Isovalerylcarnitine

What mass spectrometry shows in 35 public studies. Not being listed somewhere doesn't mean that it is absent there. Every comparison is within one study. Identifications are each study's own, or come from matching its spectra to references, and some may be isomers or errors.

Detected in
  blood serum (Homo sapiens); 3 studies
  blood plasma (Homo sapiens); 3 studies
  brain (Mus musculus); 3 studies
  liver (Mus musculus); 3 studies
  heart (Mus musculus); 3 studies
  lung (Mus musculus); 2 studies
  blood serum (Mus musculus); 2 studies
  blood plasma (Mus musculus); 2 studies
  scalp (Homo sapiens); 1 study
  glioma neurospheres (Homo sapiens); 1 study
  breast milk (Homo sapiens); 1 study
  liver (Homo sapiens); 1 study
  jejunum lumen (Homo sapiens); 1 study
  melanoma xenograft tumor (Homo sapiens with Mus musculus); 1 study
  A549 cells (Homo sapiens); 1 study
  A549 cells (Homo sapiens with Rickettsia parkeri); 1 study
  red blood cells (Homo sapiens); 1 study
  left ventricle (Homo sapiens); 1 study
  right atrium (Homo sapiens); 1 study
  right ventricle (Homo sapiens); 1 study
  bone marrow (Mus musculus); 1 study
  CD8 T cells (Mus musculus); 1 study
  soleus muscle (Mus musculus); 1 study
  hindbrain (Mus musculus); 1 study
  cecal contents (Mus musculus); 1 study
  cecal contents (Mus musculus with Clostridioides difficile); 1 study
  blood (Mus musculus); 1 study
  gastrocnemius muscle (Mus musculus); 1 study
  tadpole (Xenopus tropicalis); 1 study
  tail (Xenopus tropicalis); 1 study
  whole tadpole (Xenopus tropicalis); 1 study

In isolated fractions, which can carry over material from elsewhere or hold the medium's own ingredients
  breast milk, fat fraction (Homo sapiens); 1 study
  breast milk, skim fraction (Homo sapiens); 1 study

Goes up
  cecal content of cefoperazone-treated adult C57BL/6 mice; 30 h after C. difficile challenge vs before challenge: 3.5× (n=7)
  tail tissue of Xenopus tropicalis tadpoles (stage 41-43); 24 h after tail amputation vs 0 h after amputation: 1.7× (n=8)

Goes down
  serum of adult people; Crohn disease vs non-IBD controls: 2.2× (n=20)
  serum of adult people; Crohn disease vs ulcerative colitis: 1.7× (n=20)
  hearts of young adult (10-week-old) male C57BL/6J mice; LPS (3 mg/kg, 18 h) vs sham control: 5.8× (n=6)
  lungs of 10-week-old female WT C57BL/6J mice; ozone (2 ppm, 3 h) vs room air in WT mice: 1.7× (n=8)
  WM3000 human melanoma xenograft tumors in mice; long-chain triglyceride ketogenic diet vs control diet: 1.6× (n=12)
  WM3000 human melanoma xenograft tumors in mice; LCT-MCT ketogenic diet vs control diet: 1.6× (n=12)